# RLM3 (Disease resistance protein RLM3), Arabidopsis thaliana

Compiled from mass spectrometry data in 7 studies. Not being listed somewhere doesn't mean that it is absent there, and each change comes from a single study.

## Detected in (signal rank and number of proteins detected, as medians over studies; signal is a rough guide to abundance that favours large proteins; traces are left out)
whole plant: #1300 of 4600 (3 studies, 1300 to 5500)
seedling: #3000 of 4700 (3 studies, 2200 to 3900)

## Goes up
leaves of 28-day-old Arabidopsis thaliana plants; pNHP1 line vs wild type: 2× (n=3)
leaves of 28-day-old Arabidopsis thaliana plants; pNHP2 line vs wild type: 1.8× (n=3)